## Mus musculus St6galnac5 – Alpha-N-acetylgalactosaminide alpha-2,6-sialyltransferase 5

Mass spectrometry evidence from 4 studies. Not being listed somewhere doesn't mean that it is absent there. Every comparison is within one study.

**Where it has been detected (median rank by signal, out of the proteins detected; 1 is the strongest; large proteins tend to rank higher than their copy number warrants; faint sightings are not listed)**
- hippocampal neurons: #3200 of 8000 (1 study)
- astrocytes: #4100 of 6200 (1 study)
- MIN6 cells: #4900 of 8300 (1 study)
- cortical neurons: #5600 of 8600 (1 study)